== Stub1 (STIP1-likey and U box-containing protein 1) in Cricetulus griseus ==

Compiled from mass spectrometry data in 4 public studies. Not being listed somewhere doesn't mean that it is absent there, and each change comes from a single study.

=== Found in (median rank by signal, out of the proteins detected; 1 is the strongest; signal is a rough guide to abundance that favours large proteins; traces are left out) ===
CHO cells  no. 580 of 1100 (1 study)
CHO-K1 cells  no. 1300 of 3100 (2 studies, 510 to 2100)
CHO-K1GS cells  no. 1900 of 4700 (1 study)